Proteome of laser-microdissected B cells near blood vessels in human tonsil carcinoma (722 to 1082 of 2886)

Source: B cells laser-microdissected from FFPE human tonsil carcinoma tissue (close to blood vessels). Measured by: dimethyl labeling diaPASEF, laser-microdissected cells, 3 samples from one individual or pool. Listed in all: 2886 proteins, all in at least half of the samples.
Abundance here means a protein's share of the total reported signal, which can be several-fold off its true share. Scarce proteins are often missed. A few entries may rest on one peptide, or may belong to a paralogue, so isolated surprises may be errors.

GORASP2 (Golgi reassembly-stacking protein 2): 360 ppm; KRT9 (Keratin, type I cytoskeletal 9): 360 ppm; PDCD6IP (Programmed cell death 6-interacting protein): 360 ppm; CLIC1 (Chloride intracellular channel protein 1): 360 ppm; PPIG (Peptidyl-prolyl cis-trans isomerase G): 360 ppm; DLAT (Dihydrolipoyllysine-residue acetyltransferase component of pyruvate dehydrogenase complex, mitochondrial): 360 ppm; PPP1R7 (Protein phosphatase 1 regulatory subunit 7): 360 ppm; POLR2H (DNA-directed RNA polymerases I, II, and III subunit RPABC3): 360 ppm; CSTF2T (Cleavage stimulation factor subunit 2 tau variant): 360 ppm, detected in 2 of 3; APBB1IP (Amyloid beta A4 precursor protein-binding family B member 1-interacting protein): 360 ppm.
TOP2B (DNA topoisomerase 2-beta): 360 ppm; PGM2 (Phosphopentomutase): 360 ppm; IQGAP1 (Ras GTPase-activating-like protein IQGAP1): 360 ppm; UBE2I (SUMO-conjugating enzyme UBC9): 360 ppm; EIF4G1 (Eukaryotic translation initiation factor 4 gamma 1): 360 ppm; TFG (Protein TFG): 360 ppm; MAGOH/MAGOHB (Protein mago nashi homolog): 360 ppm; GSR (Glutathione reductase, mitochondrial): 360 ppm; CALD1 (Caldesmon): 360 ppm; HNRNPC (Heterogeneous nuclear ribonucleoproteins C1/C2): 360 ppm.
PLEC (Plectin): 360 ppm; CORO1B (Coronin-1B): 360 ppm; PACS1 (Phosphofurin acidic cluster sorting protein 1): 360 ppm; PHGDH (D-3-phosphoglycerate dehydrogenase): 360 ppm; TUBB6 (Tubulin beta-6 chain): 360 ppm; RBBP4 (Histone-binding protein RBBP4): 360 ppm; BLVRB (Flavin reductase (NADPH)): 360 ppm; VCL (Vinculin): 350 ppm; DEK (Protein DEK): 350 ppm; HDAC1 (Histone deacetylase 1): 350 ppm.
COX5A (Cytochrome c oxidase subunit 5A, mitochondrial): 350 ppm; DHX15 (ATP-dependent RNA helicase DHX15): 350 ppm; PRKDC (DNA-dependent protein kinase catalytic subunit): 350 ppm; NHERF1 (Na(+)/H(+) exchange regulatory cofactor NHE-RF1): 350 ppm; EMILIN1 (EMILIN-1): 350 ppm; ALYREF (THO complex subunit 4): 350 ppm; GFUS (GDP-L-fucose synthase): 350 ppm; FDPS (Farnesyl pyrophosphate synthase): 350 ppm; RPRD1B (Regulation of nuclear pre-mRNA domain-containing protein 1B): 350 ppm; PPIB (Peptidyl-prolyl cis-trans isomerase B): 350 ppm.
RAP2B (Ras-related protein Rap-2b): 350 ppm; NSUN2 (RNA cytosine C(5)-methyltransferase NSUN2): 350 ppm; FARSB (Phenylalanine--tRNA ligase beta subunit): 350 ppm; RPL26 (Large ribosomal subunit protein uL24): 350 ppm, detected in 2 of 3; SNAPIN (SNARE-associated protein Snapin): 350 ppm, detected in 2 of 3; AK2 (Adenylate kinase 2, mitochondrial): 350 ppm; KRT6A (Keratin, type II cytoskeletal 6A): 350 ppm; CSTF1 (Cleavage stimulation factor subunit 1): 350 ppm; LAMP2 (Lysosome-associated membrane glycoprotein 2): 350 ppm; SRRM1 (Serine/arginine repetitive matrix protein 1): 350 ppm.
BRIX1 (Ribosome biogenesis protein BRX1 homolog): 350 ppm; AEBP1 (Adipocyte enhancer-binding protein 1): 350 ppm; ACO2 (Aconitate hydratase, mitochondrial): 350 ppm; GAR1 (H/ACA ribonucleoprotein complex subunit 1): 350 ppm; NAP1L1 (Nucleosome assembly protein 1-like 1): 350 ppm; S100A10 (Protein S100-A10): 350 ppm; ACAA2 (3-ketoacyl-CoA thiolase, mitochondrial): 340 ppm; CHIT1 (Chitotriosidase-1): 340 ppm; PLS1 (Plastin-1): 340 ppm; TAPBP (Tapasin): 340 ppm.
CORO7 (Coronin-7): 340 ppm; RPL28 (Large ribosomal subunit protein eL28): 340 ppm; COL9A3 (Collagen alpha-3(IX) chain): 340 ppm, detected in 2 of 3; SLC25A20 (Mitochondrial carnitine/acylcarnitine carrier protein): 340 ppm; PDAP1 (28 kDa heat- and acid-stable phosphoprotein): 340 ppm; RAE1 (mRNA export factor RAE1): 340 ppm; HARS1 (Histidine--tRNA ligase, cytoplasmic): 340 ppm; PTPRE (Receptor-type tyrosine-protein phosphatase epsilon): 340 ppm; ILF2 (Interleukin enhancer-binding factor 2): 340 ppm; NUDT21 (Cleavage and polyadenylation specificity factor subunit 5): 340 ppm.
OTUB1 (Ubiquitin thioesterase OTUB1): 340 ppm; ZMYM3 (Zinc finger MYM-type protein 3): 340 ppm; CPNE1 (Copine-1): 340 ppm; PCK2 (Phosphoenolpyruvate carboxykinase [GTP], mitochondrial): 340 ppm; EIF4A3 (Eukaryotic initiation factor 4A-III): 340 ppm; CFH (Complement factor H): 340 ppm; PARVA (Alpha-parvin): 340 ppm; AP2A2 (AP-2 complex subunit alpha-2): 340 ppm; DNM2 (Dynamin-2): 340 ppm; C2 (Complement C2): 340 ppm.
SCP2 (Sterol carrier protein 2): 340 ppm; TNPO1 (Transportin-1): 340 ppm; RAB7A (Ras-related protein Rab-7a): 340 ppm; ELMO1 (Engulfment and cell motility protein 1): 340 ppm; GSTM1 (Glutathione S-transferase Mu 1): 340 ppm; EPHX1 (Epoxide hydrolase 1): 340 ppm, detected in 2 of 3; ARAP1 (Arf-GAP with Rho-GAP domain, ANK repeat and PH domain-containing protein 1): 340 ppm; TPT1 (Translationally-controlled tumor protein): 340 ppm; KLC1 (Kinesin light chain 1): 340 ppm; ETF1 (Eukaryotic peptide chain release factor subunit 1): 340 ppm.
CAT (Catalase): 340 ppm; SLC25A3 (Solute carrier family 25 member 3): 340 ppm; PPP1R18 (Phostensin): 330 ppm; TSTD1 (Thiosulfate:glutathione sulfurtransferase): 330 ppm, detected in 2 of 3; AK1 (Adenylate kinase isoenzyme 1): 330 ppm, detected in 2 of 3; JUP (Junction plakoglobin): 330 ppm; RAB10 (Ras-related protein Rab-10): 330 ppm; PDCD10 (Programmed cell death protein 10): 330 ppm; COMMD3 (COMM domain-containing protein 3): 330 ppm; UBE2V1 (Ubiquitin-conjugating enzyme E2 variant 1): 330 ppm.
VAT1 (Synaptic vesicle membrane protein VAT-1 homolog): 330 ppm; RRM2B (Ribonucleoside-diphosphate reductase subunit M2 B): 330 ppm; SFXN3 (Sideroflexin-3): 330 ppm; SDC1 (Syndecan-1): 330 ppm; IDH1 (Isocitrate dehydrogenase [NADP] cytoplasmic): 330 ppm; TES (Testin): 330 ppm; FKBP2 (Peptidyl-prolyl cis-trans isomerase FKBP2): 330 ppm; NDUFB10 (NADH dehydrogenase [ubiquinone] 1 beta subcomplex subunit 10): 330 ppm; DCTN4 (Dynactin subunit 4): 330 ppm, detected in 2 of 3; RPS25 (Small ribosomal subunit protein eS25): 330 ppm.
MX2 (Interferon-induced GTP-binding protein Mx2): 330 ppm; RECQL (ATP-dependent DNA helicase Q1): 330 ppm; PRKCSH (Glucosidase 2 subunit beta): 330 ppm; ITGB4 (Integrin beta-4): 330 ppm; HLA-DRA (HLA class II histocompatibility antigen, DR alpha chain): 330 ppm; EIF2B1 (Translation initiation factor eIF2B subunit alpha): 330 ppm; PRKACA (cAMP-dependent protein kinase catalytic subunit alpha): 330 ppm; AHSA1 (Activator of 90 kDa heat shock protein ATPase homolog 1): 330 ppm; GPKOW (G-patch domain and KOW motifs-containing protein): 330 ppm; KIFBP (KIF-binding protein): 330 ppm.
H1-0 (Histone H1.0): 330 ppm; RPS3A (Small ribosomal subunit protein eS1): 330 ppm; CCT7 (T-complex protein 1 subunit eta): 330 ppm; PEA15 (Astrocytic phosphoprotein PEA-15): 330 ppm; CMPK1 (UMP-CMP kinase): 330 ppm; GMFG/GMFB (Glia maturation factor gamma): 330 ppm; BAX (Apoptosis regulator BAX): 330 ppm; MAPK3 (Mitogen-activated protein kinase 3): 320 ppm; SFN (14-3-3 protein sigma): 320 ppm; AHCYL1 (S-adenosylhomocysteine hydrolase-like protein 1): 320 ppm.
HPS6 (BLOC-2 complex member HPS6): 320 ppm; UFM1 (Ubiquitin-fold modifier 1): 320 ppm; ADIRF (Adipogenesis regulatory factor): 320 ppm; IDH2 (Isocitrate dehydrogenase [NADP], mitochondrial): 320 ppm; VPS4B (Vacuolar protein sorting-associated protein 4B): 320 ppm; MAP4K1 (Mitogen-activated protein kinase kinase kinase kinase 1): 320 ppm; MARS1 (Methionine--tRNA ligase, cytoplasmic): 320 ppm; MAT2A (S-adenosylmethionine synthase isoform type-2): 320 ppm; LUM (Lumican): 320 ppm; EIPR1 (EARP and GARP complex-interacting protein 1): 320 ppm.
RDX (Radixin): 320 ppm; TOR1AIP1 (Torsin-1A-interacting protein 1): 320 ppm; ARPC1B (Actin-related protein 2/3 complex subunit 1B): 320 ppm; AGRN (Agrin): 320 ppm; APOE (Apolipoprotein E): 320 ppm; ARPC5L (Actin-related protein 2/3 complex subunit 5-like protein): 320 ppm; ATP2A3 (Sarcoplasmic/endoplasmic reticulum calcium ATPase 3): 320 ppm; MAP4 (Microtubule-associated protein 4): 320 ppm; ARID1A (AT-rich interactive domain-containing protein 1A): 320 ppm; SPEN (Msx2-interacting protein): 320 ppm.
SLC25A5 (ADP/ATP translocase 2): 320 ppm; BLVRA (Biliverdin reductase A): 320 ppm; AIF1 (Allograft inflammatory factor 1): 320 ppm; UBA7 (Ubiquitin-like modifier-activating enzyme 7): 320 ppm; ADAR (Double-stranded RNA-specific adenosine deaminase): 320 ppm; NUP205 (Nuclear pore complex protein Nup205): 320 ppm; PFKL (ATP-dependent 6-phosphofructokinase, liver type): 320 ppm; CLTC (Clathrin heavy chain 1): 320 ppm; RPS15 (Small ribosomal subunit protein uS19): 320 ppm; RAB2A (Ras-related protein Rab-2A): 320 ppm.
SLC39A7 (Zinc transporter SLC39A7): 320 ppm; RUVBL2 (RuvB-like 2): 320 ppm; U2SURP (U2 snRNP-associated SURP motif-containing protein): 320 ppm; BRI3BP (BRI3-binding protein): 310 ppm; VDAC1 (Non-selective voltage-gated ion channel VDAC1): 310 ppm; NUP98 (Nuclear pore complex protein Nup98-Nup96): 310 ppm; OPLAH (5-oxoprolinase): 310 ppm; TMED2 (Transmembrane emp24 domain-containing protein 2): 310 ppm; MAPK1 (Mitogen-activated protein kinase 1): 310 ppm; STMN1 (Stathmin): 310 ppm.
DPYSL3 (Dihydropyrimidinase-related protein 3): 310 ppm; ATP5PD (ATP synthase peripheral stalk subunit d, mitochondrial): 310 ppm; MCM9 (DNA helicase MCM9): 310 ppm; ECI1 (Enoyl-CoA delta isomerase 1, mitochondrial): 310 ppm; PPP6C (Serine/threonine-protein phosphatase 6 catalytic subunit): 310 ppm; NAPA (Alpha-soluble NSF attachment protein): 310 ppm; CKAP4 (Cytoskeleton-associated protein 4): 310 ppm; ACAA1 (3-ketoacyl-CoA thiolase, peroxisomal): 310 ppm; C4A (Complement C4-A): 310 ppm; SNX27 (Sorting nexin-27): 310 ppm.
TARS1 (Threonine--tRNA ligase 1, cytoplasmic): 310 ppm; ATP5MG (ATP synthase F(0) complex subunit g, mitochondrial): 310 ppm; NDUFA2 (NADH dehydrogenase [ubiquinone] 1 alpha subcomplex subunit 2): 310 ppm; VARS1 (Valine--tRNA ligase): 310 ppm; HMGN1 (Non-histone chromosomal protein HMG-14): 310 ppm; KRT17 (Keratin, type I cytoskeletal 17): 310 ppm; RPL10 (Large ribosomal subunit protein uL16): 310 ppm; DNAJB1 (DnaJ homolog subfamily B member 1): 310 ppm, detected in 2 of 3; TOP1 (DNA topoisomerase 1): 310 ppm; ALDH3A2 (Aldehyde dehydrogenase family 3 member A2): 310 ppm.
GBP7 (Guanylate-binding protein 7): 310 ppm, detected in 2 of 3; CYP51A1 (Lanosterol 14-alpha demethylase): 310 ppm, detected in 2 of 3; SNX18 (Sorting nexin-18): 310 ppm; PNPT1 (Polyribonucleotide nucleotidyltransferase 1, mitochondrial): 310 ppm; MTAP (S-methyl-5'-thioadenosine phosphorylase): 310 ppm, detected in 2 of 3; LSS (Lanosterol synthase): 310 ppm; RABGAP1L (Rab GTPase-activating protein 1-like): 310 ppm, detected in 2 of 3; CRNKL1 (Crooked neck-like protein 1): 310 ppm; MRPS34 (Small ribosomal subunit protein mS34): 300 ppm; MPG (DNA-3-methyladenine glycosylase): 300 ppm.
MS4A1 (B-lymphocyte antigen CD20): 300 ppm; GET3 (ATPase GET3): 300 ppm; ALDOC (Fructose-bisphosphate aldolase C): 300 ppm; OAS3 (2'-5'-oligoadenylate synthase 3): 300 ppm; SH3BP1 (SH3 domain-binding protein 1): 300 ppm; IGLL5 (Immunoglobulin lambda-like polypeptide 5): 300 ppm; HADHA (Trifunctional enzyme subunit alpha, mitochondrial): 300 ppm; ETFB (Electron transfer flavoprotein subunit beta): 300 ppm; PPA2 (Inorganic pyrophosphatase 2, mitochondrial): 300 ppm; CAPZA2 (F-actin-capping protein subunit alpha-2): 300 ppm.
HRG (Histidine-rich glycoprotein): 300 ppm; SHMT2 (Serine hydroxymethyltransferase, mitochondrial): 300 ppm; EML4 (Echinoderm microtubule-associated protein-like 4): 300 ppm; MARCKSL1 (MARCKS-related protein): 300 ppm; FAU (Ubiquitin-like FUBI-ribosomal protein eS30 fusion protein): 300 ppm; IGLV9-49 (Immunoglobulin lambda variable 9-49): 300 ppm; CSNK2A1 (Casein kinase II subunit alpha): 300 ppm; DARS2 (Aspartate--tRNA ligase, mitochondrial): 300 ppm; HYOU1 (Hypoxia up-regulated protein 1): 300 ppm; PRDX6 (Peroxiredoxin-6): 300 ppm.
RNPEP (Aminopeptidase B): 300 ppm; TRAP1 (Heat shock protein 75 kDa, mitochondrial): 300 ppm; DNAJC11 (DnaJ homolog subfamily C member 11): 300 ppm; TRMT5 (tRNA (guanine(37)-N(1))-methyltransferase): 300 ppm, detected in 2 of 3; RARS1 (Arginine--tRNA ligase, cytoplasmic): 300 ppm; PPIH (Peptidyl-prolyl cis-trans isomerase H): 300 ppm; EIF2B5 (Translation initiation factor eIF2B subunit epsilon): 300 ppm; SERPINH1 (Serpin H1): 300 ppm; KHSRP (Far upstream element-binding protein 2): 300 ppm; CTSH (Pro-cathepsin H): 300 ppm.
CHMP4B (Charged multivesicular body protein 4b): 300 ppm; RAB6A (Ras-related protein Rab-6A): 300 ppm; FOXK1 (Forkhead box protein K1): 300 ppm, detected in 2 of 3; TOMM70 (Mitochondrial import receptor subunit TOM70): 300 ppm; HS1BP3 (HCLS1-binding protein 3): 300 ppm; RPIA (Ribose-5-phosphate isomerase): 300 ppm; PPP3CA (Protein phosphatase 3 catalytic subunit alpha): 300 ppm; SNRPB/SNRPN (Small nuclear ribonucleoprotein-associated proteins B and B'): 300 ppm; CPNE3 (Copine-3): 300 ppm; BASP1 (Brain acid soluble protein 1): 290 ppm.
MYO1F (Unconventional myosin-If): 290 ppm; CP (Ceruloplasmin): 290 ppm; SEPTIN11 (Septin-11): 290 ppm; ENO2 (Gamma-enolase): 290 ppm; HSPB1 (Heat shock protein beta-1): 290 ppm; MTDH (Protein LYRIC): 290 ppm; CCDC124 (Coiled-coil domain-containing protein 124): 290 ppm; MRPL3 (Large ribosomal subunit protein uL3m): 290 ppm; SRSF4 (Serine/arginine-rich splicing factor 4): 290 ppm; SMAP2 (Stromal membrane-associated protein 2): 290 ppm.
RPL21 (Large ribosomal subunit protein eL21): 290 ppm; RPS20 (Small ribosomal subunit protein uS10): 290 ppm; UCHL3 (Ubiquitin carboxyl-terminal hydrolase isozyme L3): 290 ppm, detected in 2 of 3; EIF4B (Eukaryotic translation initiation factor 4B): 290 ppm; ECHS1 (Enoyl-CoA hydratase, mitochondrial): 290 ppm; SLC2A1 (Solute carrier family 2, facilitated glucose transporter member 1): 290 ppm, detected in 2 of 3; POLR2E (DNA-directed RNA polymerases I, II, and III subunit RPABC1): 290 ppm; SH3KBP1 (SH3 domain-containing kinase-binding protein 1): 290 ppm; MTA2 (Metastasis-associated protein MTA2): 290 ppm; ARHGAP4 (Rho GTPase-activating protein 4): 290 ppm.
NUP210 (Nuclear pore membrane glycoprotein 210): 290 ppm; CDK5RAP3 (CDK5 regulatory subunit-associated protein 3): 290 ppm; TRIM29 (Tripartite motif-containing protein 29): 290 ppm, detected in 2 of 3; THRAP3 (Thyroid hormone receptor-associated protein 3): 290 ppm; EIF3K (Eukaryotic translation initiation factor 3 subunit K): 290 ppm; RPL12 (Large ribosomal subunit protein uL11): 290 ppm; TCP1 (T-complex protein 1 subunit alpha): 290 ppm; CALR (Calreticulin): 290 ppm; RPL23 (Large ribosomal subunit protein uL14): 290 ppm; OGDH (2-oxoglutarate dehydrogenase complex component E1): 290 ppm.
RPL6 (Large ribosomal subunit protein eL6): 290 ppm; EPRS1 (Bifunctional glutamate/proline--tRNA ligase): 290 ppm; PSMD3 (26S proteasome non-ATPase regulatory subunit 3): 290 ppm; CHCHD3 (MICOS complex subunit MIC19): 290 ppm; CMPK2 (UMP-CMP kinase 2, mitochondrial): 290 ppm; NDUFB5 (NADH dehydrogenase [ubiquinone] 1 beta subcomplex subunit 5, mitochondrial): 290 ppm; UQCRC2 (Cytochrome b-c1 complex subunit 2, mitochondrial): 290 ppm; ATOX1 (Copper transport protein ATOX1): 280 ppm; SRP72 (Signal recognition particle subunit SRP72): 280 ppm; MYH14 (Myosin-14): 280 ppm.
SEPTIN6 (Septin-6): 280 ppm; PSMB7 (Proteasome subunit beta type-7): 280 ppm; UGP2 (UTP--glucose-1-phosphate uridylyltransferase): 280 ppm; SEC23B (Protein transport protein Sec23B): 280 ppm, detected in 2 of 3; PPP3R1 (Calcineurin subunit B type 1): 280 ppm; FH (Fumarate hydratase, mitochondrial): 280 ppm; GOLIM4 (Golgi integral membrane protein 4): 280 ppm; RAB3GAP1 (Rab3 GTPase-activating protein catalytic subunit): 280 ppm; WDR82 (WD repeat-containing protein 82): 280 ppm; STK24 (Serine/threonine-protein kinase 24): 280 ppm.
CRYZ (Quinone oxidoreductase): 280 ppm; SEC23A (Protein transport protein Sec23A): 280 ppm; ILF3 (Interleukin enhancer-binding factor 3): 280 ppm; CKS2 (Cyclin-dependent kinases regulatory subunit 2): 280 ppm, detected in 2 of 3; RIC8A (Chaperone Ric-8A): 280 ppm; SNX1 (Sorting nexin-1): 280 ppm; PIN1 (Peptidyl-prolyl cis-trans isomerase NIMA-interacting 1): 280 ppm; LDAH (Lipid droplet-associated hydrolase): 280 ppm; PREP (Prolyl endopeptidase): 280 ppm; UQCC2 (Ubiquinol-cytochrome c reductase complex assembly factor 2): 280 ppm, detected in 2 of 3.
FLG2 (Filaggrin-2): 280 ppm, detected in 2 of 3; HP (Haptoglobin): 280 ppm; RANBP2 (E3 SUMO-protein ligase RanBP2): 280 ppm; MCCC2 (Methylcrotonoyl-CoA carboxylase beta chain, mitochondrial): 280 ppm; ERO1A (ERO1-like protein alpha): 280 ppm; STK4 (Serine/threonine-protein kinase 4): 280 ppm; ATP6V1B2 (V-type proton ATPase subunit B, brain isoform): 280 ppm; PSMC6 (26S proteasome regulatory subunit 10B): 280 ppm; SNRNP200 (U5 small nuclear ribonucleoprotein 200 kDa helicase): 280 ppm; ARHGEF2 (Rho guanine nucleotide exchange factor 2): 280 ppm.
TXNDC17 (Thioredoxin domain-containing protein 17): 280 ppm; ACAD8 (Isobutyryl-CoA dehydrogenase, mitochondrial): 280 ppm; PRPF8 (Pre-mRNA-processing-splicing factor 8): 280 ppm; AIFM1 (Apoptosis-inducing factor 1, mitochondrial): 280 ppm; ALDH1A1 (Aldehyde dehydrogenase 1A1): 280 ppm; PUF60 (Poly(U)-binding-splicing factor PUF60): 280 ppm; RPA2 (Replication protein A 32 kDa subunit): 280 ppm; FAM83H (Protein FAM83H): 280 ppm; RUVBL1 (RuvB-like 1): 280 ppm; PDLIM7 (PDZ and LIM domain protein 7): 280 ppm.
NANS (N-acetylneuraminate-9-phosphate synthase): 280 ppm; MYLK (Myosin light chain kinase, smooth muscle): 280 ppm; ATP2B4 (Plasma membrane calcium-transporting ATPase 4): 280 ppm, detected in 2 of 3; SEC23IP (SEC23-interacting protein): 280 ppm, detected in 2 of 3; RAC1 (Ras-related C3 botulinum toxin substrate 1): 280 ppm; CD151 (CD151 antigen): 280 ppm; NBN (Nibrin): 280 ppm; SAFB (Scaffold attachment factor B1): 280 ppm; NUMA1 (Nuclear mitotic apparatus protein 1): 280 ppm; RTRAF (RNA transcription, translation and transport factor protein): 280 ppm.
GARS1 (Glycine--tRNA ligase): 280 ppm; ACLY (ATP-citrate synthase): 280 ppm; MAP4K2 (Mitogen-activated protein kinase kinase kinase kinase 2): 270 ppm; SEC31A (Protein transport protein Sec31A): 270 ppm; OGFR (Opioid growth factor receptor): 270 ppm; NUDC (Nuclear migration protein nudC): 270 ppm; PTRHD1 (Putative peptidyl-tRNA hydrolase PTRHD1): 270 ppm; NSF (Vesicle-fusing ATPase): 270 ppm; PRPF19 (Pre-mRNA-processing factor 19): 270 ppm; SERPINB5 (Serpin B5): 270 ppm.
WDR12 (Ribosome biogenesis protein WDR12): 270 ppm; STOM (Stomatin): 270 ppm; SQOR (Sulfide:quinone oxidoreductase, mitochondrial): 270 ppm; PSMD2 (26S proteasome non-ATPase regulatory subunit 2): 270 ppm; PPP1CB (Serine/threonine-protein phosphatase PP1-beta catalytic subunit): 270 ppm; DNAJC8 (DnaJ homolog subfamily C member 8): 270 ppm; RAB11B (Ras-related protein Rab-11B): 270 ppm; PDE12 (2',5'-phosphodiesterase 12): 270 ppm; CPSF1 (Cleavage and polyadenylation specificity factor subunit 1): 270 ppm; NUP50 (Nuclear pore complex protein Nup50): 270 ppm.
PEPD (Xaa-Pro dipeptidase): 270 ppm; ABCC3 (ATP-binding cassette sub-family C member 3): 270 ppm, detected in 2 of 3; S100A14 (Protein S100-A14): 270 ppm; CCT4 (T-complex protein 1 subunit delta): 270 ppm; EIF3E (Eukaryotic translation initiation factor 3 subunit E): 270 ppm; PCYOX1 (Prenylcysteine oxidase 1): 270 ppm; EIF3CL/EIF3C (Eukaryotic translation initiation factor 3 subunit C-like protein): 270 ppm; SORD (Sorbitol dehydrogenase): 270 ppm; COL18A1 (Collagen alpha-1(XVIII) chain): 270 ppm; RANGAP1 (Ran GTPase-activating protein 1): 270 ppm.
CASP2 (Caspase-2): 270 ppm.